Title: Equus caballus LYRM9, LYR motif containing 9

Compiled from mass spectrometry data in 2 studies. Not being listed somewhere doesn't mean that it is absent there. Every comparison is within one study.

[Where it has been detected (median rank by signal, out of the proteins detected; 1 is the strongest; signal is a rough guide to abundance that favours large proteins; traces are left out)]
* right atrium: no. 1600 of 3000 (1 study)
* left ventricle: no. 2200 of 3600 (2 studies, 1400 to 3100)
* left atrium: no. 2400 of 3800 (2 studies, 1700 to 3100)
* right ventricle: no. 2900 of 4600 (1 study)